**TBCA (Tubulin-specific chaperone A) in Bos taurus**

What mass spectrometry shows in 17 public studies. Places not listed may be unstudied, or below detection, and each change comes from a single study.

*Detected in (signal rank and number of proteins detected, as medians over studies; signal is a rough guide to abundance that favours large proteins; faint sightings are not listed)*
- testis: rank 240 of 4400 (1 study)
- vitreous humor: rank 230 of 1200 (1 study)
- rumen wall: rank 220 of 560 (1 study)
- myoblasts: rank 840 of 4800 (1 study)
- arcuate nucleus: rank 890 of 4300 (1 study)
- MDBK cells (Bos taurus with Caprine alphaherpesvirus 1): rank 790 of 3100 (1 study)
- cumulus cells: rank 650 of 2100 (1 study)
- MDBK cells: rank 850 of 3100 (1 study)
- endometrial epithelial cells: rank 680 of 1700 (1 study)
- blastocyst: rank 810 of 2300 (1 study)
- corpus luteum: rank 730 of 1700 (1 study)
- submandibular gland: rank 1100 of 3100 (1 study)
- embryo: rank 840 of 1700 (1 study)
- anterior pituitary: rank 1300 of 3800 (1 study)
- rumen epithelium: rank 1400 of 3000 (1 study)
- granulosa cells: rank 2000 of 4100 (1 study)
- kidney: rank 2300 of 5200 (1 study)

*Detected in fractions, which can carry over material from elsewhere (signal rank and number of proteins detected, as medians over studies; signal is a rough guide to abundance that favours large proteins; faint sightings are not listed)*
- lens cortex, soluble fraction: rank 140 of 710 (1 study)

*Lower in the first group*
- corpus luteum of German Fleckvieh dairy cows; estrous cycle day >18 vs day 13-17 (regression): 2.2-fold (n=8)
- primary bovine myoblast lines derived from skeletal muscle and expanded in culture; conventional differentiation medium vs undifferentiated myoblasts in myoblast medium: 1.8-fold (n=2)

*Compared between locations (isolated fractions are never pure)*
- soluble fraction of lens cortex fiber cells from bovine lenses; outer cortex region 1 vs outer cortex region 2: 1.5-fold lower (n=4)
- soluble fraction of lens cortex fiber cells from bovine lenses; outer cortex region 2 vs inner cortex: 1.6-fold lower (n=4)